# Rattus norvegicus Megf8, Multiple epidermal growth factor-like domains protein 8 [Q9QYP0]

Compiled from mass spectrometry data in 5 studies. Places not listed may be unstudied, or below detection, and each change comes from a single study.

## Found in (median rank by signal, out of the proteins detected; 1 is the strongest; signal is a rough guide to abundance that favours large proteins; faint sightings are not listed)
spinal cord  #3800 of 5700 (2 studies, 3200 to 4500)
hippocampus  #5400 of 8500 (2 studies, 5400 to 5500)

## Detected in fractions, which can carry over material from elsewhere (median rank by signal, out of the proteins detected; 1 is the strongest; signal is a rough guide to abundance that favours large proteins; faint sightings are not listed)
L6 myoblasts, membranes  #1700 of 6200 (1 study)

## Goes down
7-day myotubes vs undifferentiated myoblasts [membrane-enriched fraction of rat L6 myoblast cell line differentiated into myotubes]: 1.3x (n=3)